## RALA (RAS like proto-oncogene A) in Chlorocebus sabaeus [A0A0D9RRS7]

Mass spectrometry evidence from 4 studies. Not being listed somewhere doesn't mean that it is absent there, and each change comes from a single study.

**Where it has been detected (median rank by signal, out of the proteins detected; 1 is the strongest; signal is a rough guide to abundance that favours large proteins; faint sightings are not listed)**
- COS-7 cells | no. 1700 of 7900 (1 study)
- Vero E6 cells (Chlorocebus sabaeus with Severe acute respiratory syndrome coronavirus 2) | no. 1500 of 4400 (3 studies, 810 to 2800)
- Vero E6 cells | no. 1700 of 5100 (2 studies, 420 to 3100)